== ZMO0904 beta-galactosidase, Zymomonas mobilis ==

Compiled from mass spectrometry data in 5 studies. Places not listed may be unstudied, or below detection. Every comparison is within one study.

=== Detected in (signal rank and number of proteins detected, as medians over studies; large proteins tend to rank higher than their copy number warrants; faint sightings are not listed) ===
  cultured cells — #940 of 1500 (5 studies, 840 to 960)

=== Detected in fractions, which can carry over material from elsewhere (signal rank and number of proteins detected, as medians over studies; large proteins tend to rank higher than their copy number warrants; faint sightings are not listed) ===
  cultured cells, culture medium — #330 of 1200 (1 study)

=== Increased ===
  cell pellets of Zymomonas mobilis ZM4 expressing Caulobacter crescentus glycosyl hydrolase GH3; cellobiose-adapted growth vs glucose growth: 3.7× (n=3)